Rattus norvegicus Microtubule-associated protein RP/EB family member 1 (Mapre1) [Q66HR2]

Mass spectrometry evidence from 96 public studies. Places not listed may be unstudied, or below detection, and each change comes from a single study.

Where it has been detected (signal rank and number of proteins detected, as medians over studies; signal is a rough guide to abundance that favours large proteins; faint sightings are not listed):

  cortical neurons — rank 180 of 3300 (2 studies, 58 to 300)
  INS-1 cells — rank 320 of 5000 (1 study)
  primitive heart tube — rank 410 of 7100 (1 study)
  INS-1 832/13 cells — rank 280 of 3200 (1 study)
  heart primordium — rank 430 of 7200 (1 study)
  RCS cells — rank 430 of 3400 (1 study)
  INS-1E cells — rank 590 of 6300 (2 studies, 530 to 650)
  spermatocytes — rank 500 of 4300 (1 study)
  NR8383 cells — rank 470 of 3700 (2 studies, 420 to 520)
  PC12 cells — rank 470 of 3600 (3 studies, 420 to 680)
  cultured neuronal cells — rank 620 of 6300 (1 study)
  astrocytes — rank 480 of 3700 (1 study)
  Sertoli cells — rank 540 of 4400 (1 study)
  ovary — rank 400 of 2400 (1 study)
  visual cortex — rank 360 of 1900 (1 study)
  thymus — rank 530 of 3800 (1 study)
  nucleus accumbens — rank 660 of 5900 (2 studies, 640 to 670)
  cardiomyocytes — rank 520 of 3500 (4 studies, 330 to 840)
  submandibular gland — rank 610 of 4700 (1 study)
  cardiac fibroblasts — rank 500 of 2800 (1 study)
  atrial cardiomyocytes — rank 660 of 4400 (1 study)
  cerebellum molecular layer — rank 720 of 5100 (1 study)
  spermatids — rank 670 of 4200 (1 study)
  testis — rank 560 of 3000 (4 studies, 420 to 710)
  cerebellar white matter — rank 720 of 4900 (1 study)
  cerebral cortex — rank 650 of 3900 (1 study)
  ependymal cells — rank 350 of 1100 (1 study)
  oligodendrocyte precursor cells — rank 620 of 3400 (1 study)
  C6 cells — rank 410 of 1300 (1 study)
  spleen — rank 580 of 2600 (1 study)
  spinal cord — rank 900 of 5500 (4 studies, 750 to 1500)
  trigeminal ganglion — rank 880 of 4800 (1 study)
  medial prefrontal cortex — rank 860 of 4500 (1 study)
  lung — rank 930 of 5100 (3 studies, 630 to 980)
  bone marrow mesenchymal stromal cells — rank 1200 of 7300 (1 study)
  NR8383 macrophages — rank 510 of 1300 (1 study)
  frontal cortex — rank 1100 of 5800 (2 studies, 1000 to 1200)
  heart ventricle — rank 700 of 2100 (1 study)
  kidney tubules — rank 1200 of 5900 (1 study)
  glomerulus — rank 1200 of 6200 (1 study)
  brain — rank 910 of 3200 (9 studies, middle half 570 to 1200)
  colon — rank 710 of 1800 (1 study)
  hippocampus — rank 1200 of 4400 (9 studies, middle half 880 to 1400)
  cardiomyocyte-neuron co-culture — rank 880 of 2500 (1 study)
  kidney — rank 1100 of 4000 (6 studies, 790 to 1400)
  left atrium — rank 1400 of 5600 (1 study)
  right ventricle — rank 1300 of 5300 (1 study)
  skin — rank 520 of 780 (1 study)
  right atrium — rank 1400 of 5700 (1 study)
  R28 cells — rank 1200 of 4200 (1 study)
  left ventricle — rank 1500 of 5400 (1 study)
  heart — rank 1300 of 4100 (10 studies, middle half 1100 to 1800)
  neurointermediate lobe of pituitary — rank 2000 of 7400 (2 studies, 1800 to 2200)
  medial amygdala — rank 1600 of 4500 (1 study)
  skeletal muscle — rank 1200 of 2600 (2 studies, 1000 to 1400)
  heart left ventricle — rank 1500 of 3300 (4 studies, 980 to 1600)
  lateral septum — rank 1600 of 3800 (1 study)
  spinal dorsal horn — rank 1100 of 1700 (1 study)
  prostate — rank 1700 of 3900 (1 study)
  neocortex — rank 1600 of 3300 (1 study)
  urine — rank 1300 of 1900 (1 study)
  liver — rank 1800 of 3500 (9 studies, middle half 1600 to 2100)

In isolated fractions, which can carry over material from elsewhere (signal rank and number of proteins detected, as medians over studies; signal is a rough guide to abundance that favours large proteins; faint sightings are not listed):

  INS-1E cells, cytoplasm — rank 260 of 6800 (1 study)
  hippocampus, synaptoneurosomes — rank 390 of 3800 (1 study)
  cultured neurons, membranes — rank 380 of 2300 (1 study)
  cultured neuronal cells, culture medium — rank 710 of 2900 (1 study)
  frontal cortex, synaptosomes — rank 1400 of 6700 (1 study)
  INS-1E cells, membranes — rank 1700 of 9300 (1 study)
  INS-1E cells, nucleus — rank 2300 of 9300 (1 study)

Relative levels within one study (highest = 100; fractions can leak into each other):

  testis 100, spleen 57, lung 54, brain 43, down to liver 10
  testis 100, lung 68, kidney 48, skeletal muscle 37
  fractions of INS-1E cells: cytoplasm 100, whole 27, membranes 8, nucleus 7

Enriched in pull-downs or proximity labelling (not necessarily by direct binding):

  TTBK2 pull-down vs GFP control, in streptavidin pull-downs of biotinylated proteins from cultured rat cortical neurons expressing BioID2 fusions: 19x (n=3)

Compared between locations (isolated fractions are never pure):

  synaptic vesicle fraction vs synaptosome fraction, in Rattus norvegicus brain: 9.3x lower (n=3)
  brain vs liver, in Rattus norvegicus: 2x higher (n=3)
  cytoplasm vs total lysate, in Rattus norvegicus INS-1E cells: 2.7x higher (n=3)
  membrane fraction vs total lysate, in Rattus norvegicus INS-1E cells: 3.9x lower (n=3)
  nucleus vs total lysate, in Rattus norvegicus INS-1E cells: 4.2x lower (n=3)
  kidney vs liver, in Rattus norvegicus: 1.8x higher (n=3)
  liver vs brain, in Rattus norvegicus: 4.5x lower (n=8, technical repeats)
  testis vs liver, both fresh frozen, in Rattus norvegicus: 5.6x higher (n=4)
  testis vs kidney, in Rattus norvegicus: 2.1x higher (n=4)
  testis vs liver, in Rattus norvegicus: 3.8x higher (n=3)

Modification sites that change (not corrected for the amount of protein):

  S155 phosphorylation (Q66HR2): myocardial hypertrophy and fibrosis model vs control, in rat cardiac cells in an in vitro model of myocardial hypertrophy and fibrosis: 1.6x higher (n=3)